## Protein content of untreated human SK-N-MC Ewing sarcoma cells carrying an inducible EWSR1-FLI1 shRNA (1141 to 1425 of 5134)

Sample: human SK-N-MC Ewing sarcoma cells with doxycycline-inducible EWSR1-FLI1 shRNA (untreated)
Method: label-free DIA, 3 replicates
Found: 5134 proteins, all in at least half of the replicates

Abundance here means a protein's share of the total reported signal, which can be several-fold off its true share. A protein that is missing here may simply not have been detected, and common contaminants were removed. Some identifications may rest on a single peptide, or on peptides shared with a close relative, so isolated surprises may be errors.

| rank | gene | accession | protein name | share (%) |
| --- | --- | --- | --- | --- |
| 1141 | NIT2 | Q9NQR4 | Omega-amidase NIT2 | 0.013 |
| 1142 | RPL37A | P61513 | Large ribosomal subunit protein eL43 | 0.013 |
| 1143 | SUGP2 | Q8IX01 | SURP and G-patch domain-containing protein 2 | 0.013 |
| 1144 | LRRC40 | Q9H9A6 | Leucine-rich repeat-containing protein 40 | 0.013 |
| 1145 | NCKAP1 | Q9Y2A7 | Nck-associated protein 1 | 0.013 |
| 1146 | PNN | Q9H307 | Pinin | 0.013 |
| 1147 | PRRC2A | P48634 | Protein PRRC2A | 0.013 |
| 1148 | SON | P18583 | Protein SON | 0.013 |
| 1149 | MCTS1 | Q9ULC4 | Malignant T-cell-amplified sequence 1 | 0.013 |
| 1150 | CDK4 | P11802 | Cyclin-dependent kinase 4 | 0.013 |
| 1151 | LUC7L3 | O95232 | Luc7-like protein 3 | 0.013 |
| 1152 | USP10 | Q14694 | Ubiquitin carboxyl-terminal hydrolase 10 | 0.013 |
| 1153 | MRTO4 | Q9UKD2 | mRNA turnover protein 4 homolog | 0.013 |
| 1154 | CHD4 | Q14839 | Chromodomain-helicase-DNA-binding protein 4 | 0.013 |
| 1155 | ZW10 | O43264 | Centromere/kinetochore protein zw10 homolog | 0.013 |
| 1156 | TM9SF2 | Q99805 | Transmembrane 9 superfamily member 2 | 0.013 |
| 1157 | DIABLO | Q9NR28 | Diablo IAP-binding mitochondrial protein | 0.013 |
| 1158 | NGFR | P08138 | Tumor necrosis factor receptor superfamily member 16 | 0.013 |
| 1159 | STAT6 | P42226 | Signal transducer and activator of transcription 6 | 0.013 |
| 1160 | SPAG9 | O60271 | C-Jun-amino-terminal kinase-interacting protein 4 | 0.013 |
| 1161 | KATNAL2 | Q8IYT4 | Katanin p60 ATPase-containing subunit A-like 2 | 0.013 |
| 1162 | SARNP | P82979 | SAP domain-containing ribonucleoprotein | 0.013 |
| 1163 | SEC61B | P60468 | Protein transport protein Sec61 subunit beta | 0.013 |
| 1164 | ARHGEF2 | Q92974 | Rho guanine nucleotide exchange factor 2 | 0.013 |
| 1165 | CNP | P09543 | 2',3'-cyclic-nucleotide 3'-phosphodiesterase | 0.013 |
| 1166 | SLC26A6 | Q9BXS9 | Solute carrier family 26 member 6 | 0.012 |
| 1167 | GFUS | Q13630 | GDP-L-fucose synthase | 0.012 |
| 1168 | VWA8 | A3KMH1 | von Willebrand factor A domain-containing protein 8 | 0.012 |
| 1169 | UTS2 | O95399 | Urotensin-2 | 0.012 |
| 1170 | SRSF6 | Q13247 | Serine/arginine-rich splicing factor 6 | 0.012 |
| 1171 | RRP1B | Q14684 | Ribosomal RNA processing protein 1 homolog B | 0.012 |
| 1172 | PPCS | Q9HAB8 | Phosphopantothenate--cysteine ligase | 0.012 |
| 1173 | NT5C | Q8TCD5 | 5'(3')-deoxyribonucleotidase, cytosolic type | 0.012 |
| 1174 | NCAPG | Q9BPX3 | Condensin complex subunit 3 | 0.012 |
| 1175 | CBX5 | P45973 | Chromobox protein homolog 5 | 0.012 |
| 1176 | CYFIP1 | Q7L576 | Cytoplasmic FMR1-interacting protein 1 | 0.012 |
| 1177 | RAD23B | P54727 | UV excision repair protein RAD23 homolog B | 0.012 |
| 1178 | PLIN3 | O60664 | Perilipin-3 | 0.012 |
| 1179 | MLEC | Q14165 | Malectin | 0.012 |
| 1180 | PTPA | Q15257 | Serine/threonine-protein phosphatase 2A activator | 0.012 |
| 1181 | RANBP3 | Q9H6Z4 | Ran-binding protein 3 | 0.012 |
| 1182 | MTA2 | O94776 | Metastasis-associated protein MTA2 | 0.012 |
| 1183 | RANBP2 | P49792 | E3 SUMO-protein ligase RanBP2 | 0.012 |
| 1184 | NAMPT | P43490 | Nicotinamide phosphoribosyltransferase | 0.012 |
| 1185 | PTK7 | Q13308 | Inactive tyrosine-protein kinase 7 | 0.012 |
| 1186 | KCTD7 | Q96MP8 | BTB/POZ domain-containing protein KCTD7 | 0.012 |
| 1187 | YBX3 | P16989 | Y-box-binding protein 3 | 0.012 |
| 1188 | PRPF40A | O75400 | Pre-mRNA-processing factor 40 homolog A | 0.012 |
| 1189 | THOC2 | Q8NI27 | THO complex subunit 2 | 0.012 |
| 1190 | DUT | P33316 | Deoxyuridine 5'-triphosphate nucleotidohydrolase, mitochondrial | 0.012 |
| 1191 | IDH3A | P50213 | Isocitrate dehydrogenase [NAD] subunit alpha, mitochondrial | 0.012 |
| 1192 | NVL | O15381 | Nuclear valosin-containing protein-like | 0.012 |
| 1193 | MTAP | Q13126 | S-methyl-5'-thioadenosine phosphorylase | 0.012 |
| 1194 | PIGT | Q969N2 | GPI-anchor transamidase component PIGT | 0.012 |
| 1195 | TWF2 | Q6IBS0 | Twinfilin-2 | 0.012 |
| 1196 | GOLIM4 | O00461 | Golgi integral membrane protein 4 | 0.012 |
| 1197 | MRE11 | P49959 | Double-strand break repair protein MRE11 | 0.012 |
| 1198 | SNX9 | Q9Y5X1 | Sorting nexin-9 | 0.012 |
| 1199 | HSD17B12 | Q53GQ0 | Very-long-chain 3-oxoacyl-CoA reductase | 0.012 |
| 1200 | NSFL1C | Q9UNZ2 | NSFL1 cofactor p47 | 0.012 |
| 1201 | RAB1B | Q9H0U4 | Ras-related protein Rab-1B | 0.012 |
| 1202 | RFC1 | P35251 | Replication factor C subunit 1 | 0.012 |
| 1203 | NUDCD1 | Q96RS6 | NudC domain-containing protein 1 | 0.012 |
| 1204 | TGFBI | Q15582 | Transforming growth factor-beta-induced protein ig-h3 | 0.012 |
| 1205 | FKBP8 | Q14318 | Peptidyl-prolyl cis-trans isomerase FKBP8 | 0.012 |
| 1206 | UBTF | P17480 | Nucleolar transcription factor 1 | 0.012 |
| 1207 | USP9X | Q93008 | Ubiquitin carboxyl-terminal hydrolase 9X | 0.012 |
| 1208 | EHMT2 | Q96KQ7 | Histone-lysine N-methyltransferase EHMT2 | 0.012 |
| 1209 | UBXN1 | Q04323 | UBX domain-containing protein 1 | 0.012 |
| 1210 | COPZ1 | P61923 | Coatomer subunit zeta-1 | 0.012 |
| 1211 | GLUD1 | P00367 | Glutamate dehydrogenase 1, mitochondrial | 0.012 |
| 1212 | RCC1 | P18754 | Regulator of chromosome condensation | 0.012 |
| 1213 | RAB18 | Q9NP72 | Ras-related protein Rab-18 | 0.012 |
| 1214 | ECHDC1 | Q9NTX5 | Ethylmalonyl-CoA decarboxylase | 0.012 |
| 1215 | VPS29 | Q9UBQ0 | Vacuolar protein sorting-associated protein 29 | 0.012 |
| 1216 | ZPR1 | O75312 | Zinc finger protein ZPR1 | 0.012 |
| 1217 | NACA2 | Q9H009 | Nascent polypeptide-associated complex subunit alpha-2 | 0.012 |
| 1218 | UCHL5 | Q9Y5K5 | Ubiquitin carboxyl-terminal hydrolase isozyme L5 | 0.012 |
| 1219 | AIP | O00170 | AH receptor-interacting protein | 0.012 |
| 1220 | USP39 | Q53GS9 | Ubiquitin carboxyl-terminal hydrolase 39 | 0.012 |
| 1221 | SCFD1 | Q8WVM8 | Sec1 family domain-containing protein 1 | 0.012 |
| 1222 | SEC23IP | Q9Y6Y8 | SEC23-interacting protein | 0.012 |
| 1223 | SEC13 | P55735 | Protein SEC13 homolog | 0.012 |
| 1224 | ZNF207 | O43670 | BUB3-interacting and GLEBS motif-containing protein ZNF207 | 0.012 |
| 1225 | PPM1B | O75688 | Protein phosphatase 1B | 0.012 |
| 1226 | ILVBL | A1L0T0 | 2-hydroxyacyl-CoA lyase 2 | 0.012 |
| 1227 | PMPCA | Q10713 | Mitochondrial-processing peptidase subunit alpha | 0.012 |
| 1228 | ACADVL | P49748 | Very long-chain specific acyl-CoA dehydrogenase, mitochondrial | 0.012 |
| 1229 | NAA10 | P41227 | N-alpha-acetyltransferase 10 | 0.012 |
| 1230 | PYGB | P11216 | Glycogen phosphorylase, brain form | 0.012 |
| 1231 | ELAC2 | Q9BQ52 | Zinc phosphodiesterase ELAC protein 2 | 0.012 |
| 1232 | STAU2 | Q9NUL3 | Double-stranded RNA-binding protein Staufen homolog 2 | 0.012 |
| 1233 | TMX1 | Q9H3N1 | Thioredoxin-related transmembrane protein 1 | 0.012 |
| 1234 | PTMS | P20962 | Parathymosin | 0.012 |
| 1235 | DNAJB4 | Q9UDY4 | DnaJ homolog subfamily B member 4 | 0.012 |
| 1236 | BCAT1 | P54687 | Branched-chain-amino-acid aminotransferase, cytosolic | 0.012 |
| 1237 | UBFD1 | O14562 | Ubiquitin domain-containing protein UBFD1 | 0.012 |
| 1238 | GLS | O94925 | Glutaminase kidney isoform, mitochondrial | 0.012 |
| 1239 | TIMM50 | Q3ZCQ8 | Mitochondrial import inner membrane translocase subunit TIM50 | 0.012 |
| 1240 | SKIC3 | Q6PGP7 | Superkiller complex protein 3 | 0.012 |
| 1241 | MACROH2A1 | O75367 | Core histone macro-H2A.1 | 0.012 |
| 1242 | TMED10 | P49755 | Transmembrane emp24 domain-containing protein 10 | 0.012 |
| 1243 | ATP6V1C1 | P21283 | V-type proton ATPase subunit C 1 | 0.012 |
| 1244 | RPA2 | P15927 | Replication protein A 32 kDa subunit | 0.011 |
| 1245 | PTBP2 | Q9UKA9 | Polypyrimidine tract-binding protein 2 | 0.011 |
| 1246 | KDM1A | O60341 | Lysine-specific histone demethylase 1A | 0.011 |
| 1247 | ANXA7 | P20073 | Annexin A7 | 0.011 |
| 1248 | PRRC1 | Q96M27 | Protein PRRC1 | 0.011 |
| 1249 | TLR2 | O60603 | Toll-like receptor 2 | 0.011 |
| 1250 | EEF1E1 | O43324 | Eukaryotic translation elongation factor 1 epsilon-1 | 0.011 |
| 1251 | GPHN | Q9NQX3 | Gephyrin | 0.011 |
| 1252 | PGM1 | P36871 | Phosphoglucomutase-1 | 0.011 |
| 1253 | ABCD3 | P28288 | ATP-binding cassette sub-family D member 3 | 0.011 |
| 1254 | AQR | O60306 | RNA helicase aquarius | 0.011 |
| 1255 | GATAD2B | Q8WXI9 | Transcriptional repressor p66-beta | 0.011 |
| 1256 | SGTA | O43765 | Small glutamine-rich tetratricopeptide repeat-containing protein alpha | 0.011 |
| 1257 | SLC25A24 | Q6NUK1 | Mitochondrial adenyl nucleotide antiporter SLC25A24 | 0.011 |
| 1258 | COPS3 | Q9UNS2 | COP9 signalosome complex subunit 3 | 0.011 |
| 1259 | ARPC1A | Q92747 | Actin-related protein 2/3 complex subunit 1A | 0.011 |
| 1260 | POLA1 | P09884 | DNA polymerase alpha catalytic subunit | 0.011 |
| 1261 | DPYSL4 | O14531 | Dihydropyrimidinase-related protein 4 | 0.011 |
| 1262 | CAMSAP2 | Q08AD1 | Calmodulin-regulated spectrin-associated protein 2 | 0.011 |
| 1263 | NUP133 | Q8WUM0 | Nuclear pore complex protein Nup133 | 0.011 |
| 1264 | TSFM | P43897 | Elongation factor Ts, mitochondrial | 0.011 |
| 1265 | PDCD11 | Q14690 | Protein RRP5 homolog | 0.011 |
| 1266 | COLGALT1 | Q8NBJ5 | Procollagen galactosyltransferase 1 | 0.011 |
| 1267 | PDLIM7 | Q9NR12 | PDZ and LIM domain protein 7 | 0.011 |
| 1268 | TOP1 | P11387 | DNA topoisomerase 1 | 0.011 |
| 1269 | APOE | P02649 | Apolipoprotein E | 0.011 |
| 1270 | BAG2 | O95816 | BAG family molecular chaperone regulator 2 | 0.011 |
| 1271 | GNL1 | P36915 | Guanine nucleotide-binding protein-like 1 | 0.011 |
| 1272 | SHC1 | P29353 | SHC-transforming protein 1 | 0.011 |
| 1273 | OAT | P04181 | Ornithine aminotransferase, mitochondrial | 0.011 |
| 1274 | CUL4B | Q13620 | Cullin-4B | 0.011 |
| 1275 | OBSL1 | O75147 | Obscurin-like protein 1 | 0.011 |
| 1276 | ARPC5 | O15511 | Actin-related protein 2/3 complex subunit 5 | 0.011 |
| 1277 | EIF3K | Q9UBQ5 | Eukaryotic translation initiation factor 3 subunit K | 0.011 |
| 1278 | IDE | P14735 | Insulin-degrading enzyme | 0.011 |
| 1279 | COPS8 | Q99627 | COP9 signalosome complex subunit 8 | 0.011 |
| 1280 | OGT | O15294 | UDP-N-acetylglucosamine--peptide N-acetylglucosaminyltransferase 110 kDa subunit | 0.011 |
| 1281 | IFIT3 | O14879 | Interferon-induced protein with tetratricopeptide repeats 3 | 0.011 |
| 1282 | ADSL | P30566 | Adenylosuccinate lyase | 0.011 |
| 1283 | BYSL | Q13895 | Bystin | 0.011 |
| 1284 | ZC3H18 | Q86VM9 | Zinc finger CCCH domain-containing protein 18 | 0.011 |
| 1285 | STX7 | O15400 | Syntaxin-7 | 0.011 |
| 1286 | FBN2 | P35556 | Fibrillin-2 | 0.011 |
| 1287 | FAF2 | Q96CS3 | FAS-associated factor 2 | 0.011 |
| 1288 | PDCD10 | Q9BUL8 | Programmed cell death protein 10 | 0.011 |
| 1289 | FKBP5 | Q13451 | Peptidyl-prolyl cis-trans isomerase FKBP5 | 0.011 |
| 1290 | ATP13A1 | Q9HD20 | Endoplasmic reticulum transmembrane helix translocase | 0.011 |
| 1291 | DDX24 | Q9GZR7 | ATP-dependent RNA helicase DDX24 | 0.011 |
| 1292 | AP1M1 | Q9BXS5 | AP-1 complex subunit mu-1 | 0.011 |
| 1293 | GIT1 | Q9Y2X7 | ARF GTPase-activating protein GIT1 | 0.011 |
| 1294 | LIG1 | P18858 | DNA ligase 1 | 0.011 |
| 1295 | UCHL3 | P15374 | Ubiquitin carboxyl-terminal hydrolase isozyme L3 | 0.011 |
| 1296 | ARHGAP1 | Q07960 | Rho GTPase-activating protein 1 | 0.011 |
| 1297 | EXOSC10 | Q01780 | Exosome complex component 10 | 0.011 |
| 1298 | PKP4 | Q99569 | Plakophilin-4 | 0.011 |
| 1299 | NELFB | Q8WX92 | Negative elongation factor B | 0.011 |
| 1300 | RECQL5 | O94762 | ATP-dependent DNA helicase Q5 | 0.011 |
| 1301 | SEC61A1 | P61619 | Protein transport protein Sec61 subunit alpha isoform 1 | 0.011 |
| 1302 | MTCH2 | Q9Y6C9 | Mitochondrial carrier homolog 2 | 0.011 |
| 1303 | SEC61G | P60059 | Protein transport protein Sec61 subunit gamma | 0.011 |
| 1304 | CCT6B | Q92526 | T-complex protein 1 subunit zeta-2 | 0.011 |
| 1305 | NUCKS1 | Q9H1E3 | Nuclear ubiquitous casein and cyclin-dependent kinase substrate 1 | 0.011 |
| 1306 | CHLSN | Q9BRJ6 | Protein cholesin | 0.011 |
| 1307 | ZNF598 | Q86UK7 | E3 ubiquitin-protein ligase ZNF598 | 0.011 |
| 1308 | XPNPEP2 | O43895 | Xaa-Pro aminopeptidase 2 | 0.011 |
| 1309 | AK1 | P00568 | Adenylate kinase isoenzyme 1 | 0.011 |
| 1310 | RP2 | O75695 | Protein XRP2 | 0.011 |
| 1311 | NAA50 | Q9GZZ1 | N-alpha-acetyltransferase 50 | 0.011 |
| 1312 | CHERP | Q8IWX8 | Calcium homeostasis endoplasmic reticulum protein | 0.011 |
| 1313 | COPS2 | P61201 | COP9 signalosome complex subunit 2 | 0.011 |
| 1314 | TRAPPC9 | Q96Q05 | Trafficking protein particle complex subunit 9 | 0.011 |
| 1315 | ABCB6 | Q9NP58 | ATP-binding cassette sub-family B member 6 | 0.011 |
| 1316 | PCBP3 | P57721 | Poly(rC)-binding protein 3 | 0.011 |
| 1317 | HDAC1 | Q13547 | Histone deacetylase 1 | 0.011 |
| 1318 | SIN3A | Q96ST3 | Paired amphipathic helix protein Sin3a | 0.011 |
| 1319 | AP3M1 | Q9Y2T2 | AP-3 complex subunit mu-1 | 0.011 |
| 1320 | FBXO38 | Q6PIJ6 | F-box only protein 38 | 0.01 |
| 1321 | PPAT | Q06203 | Amidophosphoribosyltransferase | 0.01 |
| 1322 | MAP1B | P46821 | Microtubule-associated protein 1B | 0.01 |
| 1323 | LZTFL1 | Q9NQ48 | Leucine zipper transcription factor-like protein 1 | 0.01 |
| 1324 | OR1M1 | Q8NGA1 | Olfactory receptor 1M1 | 0.01 |
| 1325 | CAPNS1 | P04632 | Calpain small subunit 1 | 0.01 |
| 1326 | UBE2O | Q9C0C9 | (E3-independent) E2 ubiquitin-conjugating enzyme | 0.01 |
| 1327 | CHMP5 | Q9NZZ3 | Charged multivesicular body protein 5 | 0.01 |
| 1328 | SUCLG1 | P53597 | Succinate--CoA ligase [ADP/GDP-forming] subunit alpha, mitochondrial | 0.01 |
| 1329 | MEPCE | Q7L2J0 | 7SK snRNA methylphosphate capping enzyme | 0.01 |
| 1330 | KIF2A | O00139 | Kinesin-like protein KIF2A | 0.01 |
| 1331 | VBP1 | P61758 | Prefoldin subunit 3 | 0.01 |
| 1332 | NHLRC2 | Q8NBF2 | NHL repeat-containing protein 2 | 0.01 |
| 1333 | USP8 | P40818 | Ubiquitin carboxyl-terminal hydrolase 8 | 0.01 |
| 1334 | KANK2 | Q63ZY3 | KN motif and ankyrin repeat domain-containing protein 2 | 0.01 |
| 1335 | LNPK | Q9C0E8 | Endoplasmic reticulum junction formation protein lunapark | 0.01 |
| 1336 | DCXR | Q7Z4W1 | L-xylulose reductase | 0.01 |
| 1337 | NDUFS3 | O75489 | NADH dehydrogenase [ubiquinone] iron-sulfur protein 3, mitochondrial | 0.01 |
| 1338 | EIF2B4 | Q9UI10 | Translation initiation factor eIF2B subunit delta | 0.01 |
| 1339 | SMARCA5 | O60264 | SWI/SNF-related matrix-associated actin-dependent regulator of chromatin subfamily A member 5 | 0.01 |
| 1340 | PDIA5 | Q14554 | Protein disulfide-isomerase A5 | 0.01 |
| 1341 | DCTPP1 | Q9H773 | dCTP pyrophosphatase 1 | 0.01 |
| 1342 | PITRM1 | Q5JRX3 | Presequence protease, mitochondrial | 0.01 |
| 1343 | LBR | Q14739 | Delta(14)-sterol reductase LBR | 0.01 |
| 1344 | AP2A2 | O94973 | AP-2 complex subunit alpha-2 | 0.01 |
| 1345 | NDUFA4 | O00483 | Cytochrome c oxidase subunit NDUFA4 | 0.01 |
| 1346 | BIRC6 | Q9NR09 | Dual E2 ubiquitin-conjugating enzyme/E3 ubiquitin-protein ligase BIRC6 | 0.01 |
| 1347 | PLAA | Q9Y263 | Phospholipase A-2-activating protein | 0.01 |
| 1348 | PRPF4 | O43172 | U4/U6 small nuclear ribonucleoprotein Prp4 | 0.01 |
| 1349 | GMPR2 | Q9P2T1 | GMP reductase 2 | 0.01 |
| 1350 | KYAT3 | Q6YP21 | Kynurenine--oxoglutarate transaminase 3 | 0.01 |
| 1351 | DNAJC2 | Q99543 | DnaJ homolog subfamily C member 2 | 0.01 |
| 1352 | RAB6A | P20340 | Ras-related protein Rab-6A | 0.01 |
| 1353 | VPS4B | O75351 | Vacuolar protein sorting-associated protein 4B | 0.01 |
| 1354 | CNOT7 | Q9UIV1 | CCR4-NOT transcription complex subunit 7 | 0.01 |
| 1355 | CCDC6 | Q16204 | Coiled-coil domain-containing protein 6 | 0.01 |
| 1356 | PLCG1 | P19174 | 1-phosphatidylinositol 4,5-bisphosphate phosphodiesterase gamma-1 | 0.01 |
| 1357 | KIF23 | Q02241 | Kinesin-like protein KIF23 | 0.01 |
| 1358 | NLN | Q9BYT8 | Neurolysin, mitochondrial | 0.01 |
| 1359 | PPIL1 | Q9Y3C6 | Peptidyl-prolyl cis-trans isomerase-like 1 | 0.01 |
| 1360 | RAB1A | P62820 | Ras-related protein Rab-1A | 0.01 |
| 1361 | AKR7A2 | O43488 | Aflatoxin B1 aldehyde reductase member 2 | 0.01 |
| 1362 | PDCD5 | O14737 | Programmed cell death protein 5 | 0.01 |
| 1363 | SETD2 | Q9BYW2 | Histone-lysine N-methyltransferase SETD2 | 0.01 |
| 1364 | CUL3 | Q13618 | Cullin-3 | 0.01 |
| 1365 | TMX3 | Q96JJ7 | Protein disulfide-isomerase TMX3 | 0.01 |
| 1366 | DNAJB11 | Q9UBS4 | DnaJ homolog subfamily B member 11 | 0.01 |
| 1367 | UGP2 | Q16851 | UTP--glucose-1-phosphate uridylyltransferase | 0.01 |
| 1368 | DDX18 | Q9NVP1 | ATP-dependent RNA helicase DDX18 | 0.01 |
| 1369 | IDI1 | Q13907 | Isopentenyl-diphosphate Delta-isomerase 1 | 0.01 |
| 1370 | UBA3 | Q8TBC4 | NEDD8-activating enzyme E1 catalytic subunit | 0.01 |
| 1371 | SH3GL1 | Q99961 | Endophilin-A2 | 0.01 |
| 1372 | SUMF2 | Q8NBJ7 | Inactive C-alpha-formylglycine-generating enzyme 2 | 0.01 |
| 1373 | DNAJC11 | Q9NVH1 | DnaJ homolog subfamily C member 11 | 0.01 |
| 1374 | USP11 | P51784 | Ubiquitin carboxyl-terminal hydrolase 11 | 0.01 |
| 1375 | PSIP1 | O75475 | PC4 and SFRS1-interacting protein | 0.01 |
| 1376 | TPT1 | P13693 | Translationally-controlled tumor protein | 0.01 |
| 1377 | GRIPAP1 | Q4V328 | GRIP1-associated protein 1 | 0.01 |
| 1378 | TMEM70 | Q9BUB7 | Transmembrane protein 70, mitochondrial | 0.0099 |
| 1379 | RNPEP | Q9H4A4 | Aminopeptidase B | 0.0099 |
| 1380 | PCDHGC4 | Q9Y5F7 | Protocadherin gamma-C4 | 0.0099 |
| 1381 | CCDC86 | Q9H6F5 | Coiled-coil domain-containing protein 86 | 0.0099 |
| 1382 | NCLN | Q969V3 | BOS complex subunit NCLN | 0.0099 |
| 1383 | DHX29 | Q7Z478 | ATP-dependent RNA helicase DHX29 | 0.0099 |
| 1384 | SBDS | Q9Y3A5 | Ribosome maturation protein SBDS | 0.0099 |
| 1385 | RBM10 | P98175 | RNA-binding protein 10 | 0.0099 |
| 1386 | TRIM25 | Q14258 | E3 ubiquitin/ISG15 ligase TRIM25 | 0.0099 |
| 1387 | PYCR3 | Q53H96 | Pyrroline-5-carboxylate reductase 3 | 0.0098 |
| 1388 | EIF4E | P06730 | Eukaryotic translation initiation factor 4E | 0.0098 |
| 1389 | PSMB6 | P28072 | Proteasome subunit beta type-6 | 0.0098 |
| 1390 | DKC1 | O60832 | H/ACA ribonucleoprotein complex subunit DKC1 | 0.0098 |
| 1391 | MAD2L1 | Q13257 | Mitotic spindle assembly checkpoint protein MAD2A | 0.0098 |
| 1392 | GRSF1 | Q12849 | G-rich sequence factor 1 | 0.0098 |
| 1393 | CIAPIN1 | Q6FI81 | Anamorsin | 0.0098 |
| 1394 | GORASP2 | Q9H8Y8 | Golgi reassembly-stacking protein 2 | 0.0098 |
| 1395 | PTK2 | Q05397 | Focal adhesion kinase 1 | 0.0097 |
| 1396 | FDFT1 | P37268 | Squalene synthase | 0.0097 |
| 1397 | CPSF3 | Q9UKF6 | Cleavage and polyadenylation specificity factor subunit 3 | 0.0097 |
| 1398 | TUBA4A | P68366 | Tubulin alpha-4A chain | 0.0097 |
| 1399 | CAV1 | Q03135 | Caveolin-1 | 0.0097 |
| 1400 | CTH | P32929 | Cystathionine gamma-lyase | 0.0097 |
| 1401 | SAMM50 | Q9Y512 | Sorting and assembly machinery component 50 homolog | 0.0097 |
| 1402 | SEC23B | Q15437 | Protein transport protein Sec23B | 0.0097 |
| 1403 | QDPR | P09417 | Dihydropteridine reductase | 0.0097 |
| 1404 | NIBAN1 | Q9BZQ8 | Protein Niban 1 | 0.0097 |
| 1405 | PANK4 | Q9NVE7 | 4'-phosphopantetheine phosphatase | 0.0097 |
| 1406 | SELENOO | Q9BVL4 | Protein adenylyltransferase SelO, mitochondrial | 0.0096 |
| 1407 | PBK | Q96KB5 | Lymphokine-activated killer T-cell-originated protein kinase | 0.0096 |
| 1408 | PLS3 | P13797 | Plastin-3 | 0.0096 |
| 1409 | NUDT1 | P36639 | Oxidized purine nucleoside triphosphate hydrolase | 0.0096 |
| 1410 | SLC6A9 | P48067 | Sodium- and chloride-dependent glycine transporter 1 | 0.0096 |
| 1411 | PDRG1 | Q9NUG6 | p53 and DNA damage-regulated protein 1 | 0.0096 |
| 1412 | SMU1 | Q2TAY7 | WD40 repeat-containing protein SMU1 | 0.0096 |
| 1413 | PPP1R8 | Q12972 | Nuclear inhibitor of protein phosphatase 1 | 0.0096 |
| 1414 | NUDCD3 | Q8IVD9 | NudC domain-containing protein 3 | 0.0096 |
| 1415 | XPNPEP1 | Q9NQW7 | Xaa-Pro aminopeptidase 1 | 0.0096 |
| 1416 | EDF1 | O60869 | Endothelial differentiation-related factor 1 | 0.0096 |
| 1417 | FTO | Q9C0B1 | Alpha-ketoglutarate-dependent dioxygenase FTO | 0.0096 |
| 1418 | PABPN1 | Q86U42 | Polyadenylate-binding protein 2 | 0.0095 |
| 1419 | LRBA | P50851 | Lipopolysaccharide-responsive and beige-like anchor protein | 0.0095 |
| 1420 | PPP1R12A | O14974 | Protein phosphatase 1 regulatory subunit 12A | 0.0095 |
| 1421 | PSMD5 | Q16401 | 26S proteasome non-ATPase regulatory subunit 5 | 0.0095 |
| 1422 | TM9SF3 | Q9HD45 | Transmembrane 9 superfamily member 3 | 0.0095 |
| 1423 | ELOC | Q15369 | Elongin-C | 0.0095 |
| 1424 | PLXND1 | Q9Y4D7 | Plexin-D1 | 0.0095 |
| 1425 | JUP | P14923 | Junction plakoglobin | 0.0094 |